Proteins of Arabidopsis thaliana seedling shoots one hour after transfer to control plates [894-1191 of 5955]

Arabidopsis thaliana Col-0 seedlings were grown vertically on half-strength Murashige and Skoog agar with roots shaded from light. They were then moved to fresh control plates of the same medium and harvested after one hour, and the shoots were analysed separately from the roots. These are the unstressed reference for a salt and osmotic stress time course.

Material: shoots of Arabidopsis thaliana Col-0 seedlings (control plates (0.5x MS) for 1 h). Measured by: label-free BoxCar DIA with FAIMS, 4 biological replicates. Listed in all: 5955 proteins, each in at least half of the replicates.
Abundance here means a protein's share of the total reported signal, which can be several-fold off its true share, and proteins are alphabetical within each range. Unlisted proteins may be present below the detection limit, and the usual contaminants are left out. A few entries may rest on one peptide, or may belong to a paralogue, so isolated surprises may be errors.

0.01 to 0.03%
Gene	Accession	Protein
ABC1K3	Q9MA15	Protein ACTIVITY OF BC1 COMPLEX KINASE 3, chloroplastic
ABCI7	Q9LQK7	Protein ABCI7, chloroplastic
ACA1	O04846	Alpha carbonic anhydrase 1, chloroplastic
ACLB-1	Q9C522	ATP-citrate synthase beta chain protein 1
ADH2	Q96533	Alcohol dehydrogenase class-3
ADK2	Q9LZG0	Adenosine kinase 2
AHA11	Q9LV11	ATPase 11, plasma membrane-type
AIG2LB	Q9FIX1	AIG2-like protein B
AIM1	Q9ZPI6	Peroxisomal fatty acid beta-oxidation multifunctional protein AIM1
AK1	Q9LYU8	Aspartokinase 1, chloroplastic
AKHSDH1	Q9SA18	Bifunctional aspartokinase/homoserine dehydrogenase 1, chloroplastic
ALDH3I1	Q8W033	Aldehyde dehydrogenase family 3 member I1, chloroplastic
APF2	Q9LNJ3	Aspartyl protease family protein 2
APS4	Q9S7D8	ATP sulfurylase 4, chloroplastic
APX3	Q42564	L-ascorbate peroxidase 3
ARL8A	Q8VY57	ADP-ribosylation factor-like protein 8a
ASK3/ASK2/ASK8/…	P43289	Shaggy-related protein kinase gamma
ASNAP2	Q9SPE6	Alpha-soluble NSF attachment protein 2
AT1G03230.1	AT1G03230.1	Eukaryotic aspartyl protease family protein
At1g06840	C0LGD7	Probable LRR receptor-like serine/threonine-protein kinase At1g06840
At1g09620	F4I116	Leucine--tRNA ligase, cytoplasmic
At1g13930	Q9XI93	Nodulin-related protein 2
AT1G18070	AT1G18070	Translation elongation factor EF1A/initiation factor IF2gamma family protein
At1g21670	AT1G21670	DPP6 amino-terminal domain protein
At1g21900	Q8RWM6	Transmembrane emp24 domain-containing protein p24delta5
At1g23130	AT1G23130	Polyketide cyclase/dehydrase and lipid transport superfamily protein
At1g29660	Q9C7N5	GDSL esterase/lipase At1g29660
At1g31160	AT1G31160	HISTIDINE TRIAD NUCLEOTIDE-BINDING 2
At1g32220	Q9FVR6	Uncharacterized protein At1g32220, chloroplastic
At1g33810	AT1G33810	zinc finger/BTB domain protein
At1g47640	AT1G47640	seven transmembrane domain protein
AT1G48090	AT1G48090	calcium-dependent lipid-binding family protein
At1g54220	Q5M729	Dihydrolipoyllysine-residue acetyltransferase component 3 of pyruvate dehydrogenase complex, mitochondrial
AT1G55450	AT1G55450	S-adenosyl-L-methionine-dependent methyltransferases superfamily protein
AT1G56050.1	AT1G56050.1	GTP-binding protein-like protein
At1g60570	O22698	Putative F-box/kelch-repeat protein At1g60570
At1g60710	Q93ZN2	Probable aldo-keto reductase 4
At1g64110	AT1G64110	P-loop containing nucleoside triphosphate hydrolases superfamily protein
AT1G65270	AT1G65270	ER membrane protein complex subunit-like protein
At1g66430	Q9C524	Probable fructokinase-6, chloroplastic
At1g70820	AT1G70820	phosphoglucomutase%2C putative / glucose phosphomutase
At1g74260	Q9M8D3	Probable phosphoribosylformylglycinamidine synthase, chloroplastic/mitochondrial
AT1G74730.1	AT1G74730.1	transmembrane protein%2C putative (DUF1118)
At1g76160	AT1G76160	SKU5 similar 5
AT2G21385	AT2G21385	Uncharacterized protein
At2g22230	AT2G22230	Thioesterase superfamily protein
At2g25430	Q8LF20	Putative clathrin assembly protein At2g25430
At2g32240	AT2G32240	early endosome antigen
At2g32640	AT2G32640	Lycopene beta/epsilon cyclase protein
At2g33410	AT2G33410	RNA-binding (RRM/RBD/RNP motifs) family protein
AT2G34430.1	AT2G34430.1	light-harvesting chlorophyll-protein complex II subunit B1
AT2G36885	AT2G36885	translation initiation factor
AT2G37970.1	AT2G37970.1	SOUL heme-binding family protein
AT2G39630	AT2G39630	Nucleotide-diphospho-sugar transferases superfamily protein
At2g40290	Q9SIZ2	Eukaryotic translation initiation factor 2 subunit alpha homolog
At3g02880	Q9M8T0	Probable inactive receptor kinase At3g02880
At3g03920	Q8VZT0	Putative H/ACA ribonucleoprotein complex subunit 1-like protein 1
AT3G04830	AT3G04830	Protein prenylyltransferase superfamily protein
AT3G08600.1	AT3G08600.1	transmembrane protein%2C putative (DUF1191)
At3g11710	Q9ZPI1	Lysine--tRNA ligase, cytoplasmic
At3g20790	AT3G20790	NAD(P)-binding Rossmann-fold superfamily protein
AT3G20920	AT3G20920	translocation protein-like protein
At3g24170	P48641	Glutathione reductase, cytosolic
At3g28220	AT3G28220	TRAF-like family protein
At3g47590	AT3G47590	alpha/beta-Hydrolases superfamily protein
AT3G52230.1	AT3G52230.1	hypothetical protein
AT3G55410	AT3G55410	2-oxoglutarate dehydrogenase%2C E1 component
At3g56460	AT3G56460	GroES-like zinc-binding alcohol dehydrogenase family protein
At3g57890	AT3G57890	Tubulin binding cofactor C domain-containing protein
At3g59780	AT3G59780	Rhodanese/Cell cycle control phosphatase superfamily protein
At3g62120	Q9M1R2	Proline--tRNA ligase, cytoplasmic
At4g02580	O22769	NADH dehydrogenase [ubiquinone] flavoprotein 2, mitochondrial
At4g10320	F4JLM5	Isoleucine--tRNA ligase, cytoplasmic
At4g12600	AT4G12600	Ribosomal protein L7Ae/L30e/S12e/Gadd45 family protein
At4g15545	Q93W28	Uncharacterized protein At4g15545
AT4G21580	AT4G21580	oxidoreductase%2C zinc-binding dehydrogenase family protein
At4g24830	Q9SZX3	Argininosuccinate synthase, chloroplastic
At4g31480	Q9SV21	Coatomer subunit beta-1
AT4G38220	AT4G38220	Peptidase M20/M25/M40 family protein
At5g08530	Q9FNN5	NADH dehydrogenase [ubiquinone] flavoprotein 1, mitochondrial
At5g09550	Q9LXC0	Guanosine nucleotide diphosphate dissociation inhibitor At5g09550
At5g10730	AT5G10730	NAD(P)-binding Rossmann-fold superfamily protein
At5g13980	Q8LPJ3	Probable alpha-mannosidase At5g13980
At5g15810	Q9LFU5	tRNA (guanine(26)-N(2))-dimethyltransferase 1
At5g16450	Q9FFE0	Putative 4-hydroxy-4-methyl-2-oxoglutarate aldolase 2
AT5G17710.1	AT5G17710.1	Co-chaperone GrpE family protein
AT5G20950	AT5G20950	Glycosyl hydrolase family protein
AT5G27560	AT5G27560	DUF1995 domain protein%2C putative (DUF1995)
AT5G36700.1	AT5G36700.1	2-phosphoglycolate phosphatase 1
AT5G50840	AT5G50840	alpha-taxilin-like protein
At5g54750	AT5G54750	Transport protein particle (TRAPP) component
At5g55070	Q9FLQ4	Dihydrolipoyllysine-residue succinyltransferase component of 2-oxoglutarate dehydrogenase complex 1, mitochondrial
AT5G56350.1	AT5G56350.1	Pyruvate kinase family protein
AT5G58640	AT5G58640	Selenoprotein%2C Rdx type
AT5G62690.1	AT5G62690.1	tubulin beta chain 2
AT5G64250	AT5G64250	Aldolase-type TIM barrel family protein
AT5G66530	AT5G66530	Galactose mutarotase-like superfamily protein
BAG7	Q9LVA0	BAG family molecular chaperone regulator 7
BCA3	Q9ZUC2	Beta carbonic anhydrase 3
BTR1	Q9LZ82	Protein BTR1
BXL4	Q9FLG1	Beta-D-xylosidase 4
BXL7	Q9SGZ5	Probable beta-D-xylosidase 7
CAD4	P48523	Cinnamyl alcohol dehydrogenase 4
CBF5	Q9LD90	H/ACA ribonucleoprotein complex subunit 4
CCD4	O49675	Probable carotenoid cleavage dioxygenase 4, chloroplastic
CCT7	Q9SF16	T-complex protein 1 subunit eta
CHC1	Q0WNJ6	Clathrin heavy chain 1
CHI1	P41088	Chalcone--flavanone isomerase 1
CHX16	Q1HDT3	Cation/H(+) antiporter 16
CLPB3	Q9LF37	Chaperone protein ClpB3, chloroplastic
CLPP4	Q94B60	ATP-dependent Clp protease proteolytic subunit 4, chloroplastic
CLPP6	Q9SAA2	ATP-dependent Clp protease proteolytic subunit 6, chloroplastic
CLPR4	Q8LB10	ATP-dependent Clp protease proteolytic subunit-related protein 4, chloroplastic
CPN10-2	O80504	10 kDa chaperonin 2, chloroplastic
CPX1	Q9LR75	Coproporphyrinogen-III oxidase 1, chloroplastic
CRRSP38	Q9LRJ9	Cysteine-rich repeat secretory protein 38
CURT1C	Q9M812	Protein CURVATURE THYLAKOID 1C, chloroplastic
CYFBP	Q9MA79	Fructose-1,6-bisphosphatase, cytosolic
CYN	O22683	Cyanate hydratase
CYP26-2	F4HTT6	Peptidyl-prolyl cis-trans isomerase CYP26-2, chloroplastic
CYS6	Q8H0X6	Cysteine proteinase inhibitor 6
CYSD2	Q9SXS7	Bifunctional L-3-cyanoalanine synthase/cysteine synthase D2
CYTB5-E	Q42342	Cytochrome b5 isoform E
DAAT	Q8L493	D-amino-acid transaminase, chloroplastic
DEK4	F4K4Y5	DEK domain-containing chromatin-associated protein 4
DJ1A	Q9FPF0	Protein DJ-1 homolog A
DJ1D	Q9M8R4	Protein DJ-1 homolog D
EDD1	Q8L785	Glycine--tRNA ligase, chloroplastic/mitochondrial 2
EMB1144	P57720	Chorismate synthase, chloroplastic
EMB2279	Q9SA76	Pentatricopeptide repeat-containing protein At1g30610, chloroplastic
ENODL15	Q9SZ51	Early nodulin-like protein 15
ERD14	P42763	Dehydrin ERD14
EXL2	Q9FE06	Protein EXORDIUM-like 2
FAH	Q8RW90	Fumarylacetoacetase
FBA5	O65581	Fructose-bisphosphate aldolase 5, cytosolic
FD1	O04090	Ferredoxin-1, chloroplastic
FER1	Q39101	Ferritin-1, chloroplastic
FIB1	Q9FEF8	rRNA 2'-O-methyltransferase fibrillarin 1
FIP37	Q9ZSZ8	FKBP12-interacting protein of 37 kDa
FKBP16-3	O22870	Peptidyl-prolyl cis-trans isomerase FKBP16-3, chloroplastic
FKBP19	Q9LYR5	Peptidyl-prolyl cis-trans isomerase FKBP19, chloroplastic
FKBP62	Q38931	Peptidyl-prolyl cis-trans isomerase FKBP62
FLA9	Q9ZWA8	Fasciclin-like arabinogalactan protein 9
FLU	Q940U6	Protein FLUORESCENT IN BLUE LIGHT, chloroplastic
FPS1	Q09152	Farnesyl pyrophosphate synthase 1, mitochondrial
FQR1	Q9LSQ5	NAD(P)H dehydrogenase (quinone) FQR1
FUM2	Q9FI53	Fumarate hydratase 2
G6PD1	Q43727	Glucose-6-phosphate 1-dehydrogenase 1, chloroplastic
G6PD2	Q9FY99	Glucose-6-phosphate 1-dehydrogenase 2, chloroplastic
GAD2	Q42472	Glutamate decarboxylase 2
GAL1	Q9SEE5	Galactokinase
GASA1	P46689	Gibberellin-regulated protein 1
GET3A	Q949M9	ATPase GET3A
GLP1	P94040	Germin-like protein subfamily 3 member 1
GLTP1	O22797	Glycolipid transfer protein 1
GLX2-4	Q8LDW8	Probable hydroxyacylglutathione hydrolase 2, chloroplastic
GPX6	O48646	Probable phospholipid hydroperoxide glutathione peroxidase 6, mitochondrial
GRF3	P42644	14-3-3-like protein GF14 psi
GRF8	P48348	14-3-3-like protein G-BOX factor 14 kappa
GRF9	Q96299	14-3-3-like protein GF14 mu
GRXS12	Q8LBS4	Monothiol glutaredoxin-S12, chloroplastic
GSNAP	Q9SPE5	Gamma-soluble NSF attachment protein
GSTT1	Q9ZRT5	Glutathione S-transferase T1
HAT	Q9M2N5	Zinc finger BED domain-containing protein DAYSLEEPER
HEXO3	Q8L7S6	Beta-hexosaminidase 3
HIR3	Q9SRH6	Hypersensitive-induced response protein 3
HMGB3	P93047	High mobility group B protein 3
HPD	P93836	4-hydroxyphenylpyruvate dioxygenase
HSP70-14	Q9S7C0	Heat shock 70 kDa protein 14
HSP70-3	O65719	Heat shock 70 kDa protein 3
HSP70-4	Q9LHA8	Heat shock 70 kDa protein 4
HVA22I	Q8LE10	HVA22-like protein i
IDH1	Q8LFC0	Isocitrate dehydrogenase [NAD] regulatory subunit 1, mitochondrial
IGPS	P49572	Indole-3-glycerol phosphate synthase, chloroplastic
JAL35	O04309	Jacalin-related lectin 35
KCR1	Q8L9C4	Very-long-chain 3-oxoacyl-CoA reductase 1
KOR	Q38890	Endoglucanase 25
KTI5	Q9LMU2	Kunitz trypsin inhibitor 5
LHCB2.4	Q9XF87	Chlorophyll a-b binding protein 2.4, chloroplastic
LIL3.2	Q6NKS4	Light-harvesting complex-like protein 3 isotype 2, chloroplastic
LSM8	Q8VYI0	Sm-like protein LSM8
LTO1	Q8L540	Thiol-disulfide oxidoreductase LTO1
LYM1	Q93ZH0	LysM domain-containing GPI-anchored protein 1
LYSA2	Q94A94	Diaminopimelate decarboxylase 2, chloroplastic
MAGO	O23676	Protein mago nashi homolog
MIRO1	Q8RXF8	Mitochondrial Rho GTPase 1
MMT1	Q9LTB2	Methionine S-methyltransferase
MPPbeta	Q42290	Probable mitochondrial-processing peptidase subunit beta, mitochondrial
MTERF4	Q9ZT96	Transcription termination factor MTERF4, chloroplastic
NAP1;1	Q9SZI2	Nucleosome assembly protein 1;1
NAP1;3	Q94K07	Nucleosome assembly protein 1;3
NDC1	Q8GXR9	Alternative NAD(P)H-ubiquinone oxidoreductase C1, chloroplastic/mitochondrial
NUCL1	Q9FVQ1	Nucleolin 1
OASB	P47999	Cysteine synthase, chloroplastic/chromoplastic
OEP24B	Q8H0Y1	Outer envelope pore protein 24B, chloroplastic
OST48	Q944K2	Dolichyl-diphosphooligosaccharide--protein glycosyltransferase 48 kDa subunit
OVA9	Q8W4F3	Glutamine--tRNA ligase, cytoplasmic
PAA1	O81146	Proteasome subunit alpha type-6-A
PAB8	Q9FXA2	Polyadenylate-binding protein 8
PAE11	Q9FH82	Pectin acetylesterase 11
PAP9	Q9M2P7	Probable plastid-lipid-associated protein 9, chloroplastic
PBB1	O23710	Proteasome subunit beta type-7-A
PBG1	Q7DLR9	Proteasome subunit beta type-4
PDF1B	Q9FUZ2	Peptide deformylase 1B, chloroplastic/mitochondrial
PDIL1-1	Q9XI01	Protein disulfide isomerase-like 1-1
PDIL1-4	Q9FF55	Protein disulfide isomerase-like 1-4
PDIL2-3	O48773	Protein disulfide-isomerase 2-3
PETE	P11490	Plastocyanin minor isoform, chloroplastic
PEX11B	Q9STY0	Peroxisomal membrane protein 11B
PFD2	Q9LJ98	Prefoldin subunit 2
PGD2	Q9FWA3	6-phosphogluconate dehydrogenase, decarboxylating 2
PGD3	Q9FFR3	6-phosphogluconate dehydrogenase, decarboxylating 3, chloroplastic
PGIP1	Q9M5J9	Polygalacturonase inhibitor 1
PHS1	Q9LIB2	Alpha-glucan phosphorylase 1
PIP2-3	P30302	Aquaporin PIP2-3
PIP2-6	Q9ZV07	Probable aquaporin PIP2-6
PLGG1	Q9FVQ4	Plastidal glycolate/glycerate translocator 1, chloroplastic
PMM	O80840	Phosphomannomutase
PNSB1	Q9S9N6	Photosynthetic NDH subunit of subcomplex B 1, chloroplastic
PNSL2	Q9XI73	Photosynthetic NDH subunit of lumenal location 2, chloroplastic
PNSL5	Q9ASS6	Photosynthetic NDH subunit of lumenal location 5, chloroplastic
POP2	Q94CE5	Gamma-aminobutyrate transaminase POP2, mitochondrial
PPC1	Q9MAH0	Phosphoenolpyruvate carboxylase 1
PPD6	Q9LXX5	PsbP domain-containing protein 6, chloroplastic
PSAT1	Q96255	Phosphoserine aminotransferase 1, chloroplastic
PSRP2	Q8VYM4	Small ribosomal subunit protein cS22
PUMP1	O81845	Mitochondrial uncoupling protein 1
PUR2	P52420	Phosphoribosylamine--glycine ligase, chloroplastic
PYRB	P49077	Aspartate carbamoyltransferase, chloroplastic
RABH1B	O80501	Ras-related protein RABH1b
RAF1.2	Q9SR19	Rubisco accumulation factor 1.2, chloroplastic
RBG2	Q9SVM8	Glycine-rich RNA-binding protein 2, mitochondrial
RBP45B	Q9SAB3	Polyadenylate-binding protein RBP45B
RD21B	Q9FMH8	Probable cysteine protease RD21B
REM1.4	Q9FFA5	Remorin 1.4
RGGA	O23523	RGG repeats nuclear RNA binding protein A
RH52	Q9M2F9	DEAD-box ATP-dependent RNA helicase 52
RPL10	Q9FY50	Large ribosomal subunit protein uL10c
RPL13AD	Q9FKC0	Large ribosomal subunit protein uL13w
RPL14B	Q9T043	Large ribosomal subunit protein eL14y
RPL17A/RPL17B	Q93VI3	Large ribosomal subunit protein uL22z
RPL24B	P38666	Large ribosomal subunit protein eL24y
RPL28A	O82204	Large ribosomal subunit protein eL28z
RPL29	Q9FJP3	Large ribosomal subunit protein uL29c
RPL30C	Q9LSA3	Large ribosomal subunit protein eL30x
RPL4	O50061	Large ribosomal subunit protein uL4c
RPL6A	Q9FZ76	Large ribosomal subunit protein eL6z
RPN12A	Q9SGW3	26S proteasome non-ATPase regulatory subunit 8 homolog A
RPN1A	Q9SIV2	26S proteasome non-ATPase regulatory subunit 2 homolog A
RPN7	Q93Y35	26S proteasome non-ATPase regulatory subunit 6 homolog
RPP2D	Q9LXM8	Large ribosomal subunit protein P2w
rps12-A	P62126	Small ribosomal subunit protein uS12cz/uS12cy
rps14	P56804	Small ribosomal subunit protein uS14c
RPS16A	Q9SK22	Small ribosomal subunit protein uS9z
RPS20A	P49200	Small ribosomal subunit protein uS10z/uS10x
RPS23B	P49201	Small ribosomal subunit protein uS12y
RPS25B	Q9SIK2	Small ribosomal subunit protein eS25y
RPS3AA	Q9CAV0	Small ribosomal subunit protein eS1z
rps8	P56801	Small ribosomal subunit protein uS8c
RPT3	Q9SEI4	26S proteasome regulatory subunit 6B homolog
RPT4B	Q9MAK9	26S proteasome regulatory subunit S10B homolog B
RSZ22	O81126	Serine/arginine-rich splicing factor RSZ22
RZ1C	Q8RWN5	Glycine-rich RNA-binding protein RZ1C
SAL1	Q42546	3'(2'),5'-bisphosphate nucleotidase 1
SAM2	P17562	S-adenosylmethionine synthase 2
SAR1A	O04834	Small COPII coat GTPase SAR1A
SBP1	O23264	Selenium-binding protein 1
SCPL8	Q8RUW5	Serine carboxypeptidase-like 8
SEC24A	Q9SFU0	Protein transport protein SEC24 A
SEC31B	Q8L611	Protein transport protein SEC31 homolog B
SFR2	Q93Y07	Galactolipid galactosyltransferase SFR2, chloroplastic
SHM3	Q94JQ3	Serine hydroxymethyltransferase 3, chloroplastic
SOT16	Q9C9D0	Cytosolic sulfotransferase 16
SPP2	Q9SJ66	Probable sucrose-phosphatase 2
SPS1	Q94BT0	Sucrose-phosphate synthase 1
SYT1	Q9SKR2	Synaptotagmin-1
TGD2	Q9LTR2	Protein TRIGALACTOSYLDIACYLGLYCEROL 2, chloroplastic
TIF3I1	Q38884	Eukaryotic translation initiation factor 3 subunit I
TIF4A-2	P41377	Eukaryotic initiation factor 4A-2
TIP2-2	Q41975	Probable aquaporin TIP2-2
TOM20-4	P82805	Mitochondrial import receptor subunit TOM20-4
TPC1	Q94KI8	Two pore calcium channel protein 1
TRXM2	Q9SEU8	Thioredoxin M2, chloroplastic
TS1	Q9S7B5	Threonine synthase 1, chloroplastic
TUBB6	P29514	Tubulin beta-6 chain
UBC35	Q94A97	Ubiquitin-conjugating enzyme E2 35
UBC9/UBC8/UBC10	P35132	SUMO-conjugating enzyme UBC9
UBP6	Q949Y0	Ubiquitin carboxyl-terminal hydrolase 6
UGT78D2	Q9LFJ8	Flavonol 3-O-glucosyltransferase
UP3	Q9SIP1	Stress-response A/B barrel domain-containing protein UP3
UXS3	Q9FIE8	UDP-glucuronic acid decarboxylase 3
VDAC2	Q9FJX3	Mitochondrial outer membrane protein porin 2
VHA-a3	Q8W4S4	V-type proton ATPase subunit a3
VHA-d1	Q9LJI5	V-type proton ATPase subunit d1
VIPP1	O80796	Membrane-associated protein VIPP1, chloroplastic
VSR4	Q56ZQ3	Vacuolar-sorting receptor 4
VTC4	Q9M8S8	Inositol-phosphate phosphatase
ZEP	Q9FGC7	Zeaxanthin epoxidase, chloroplastic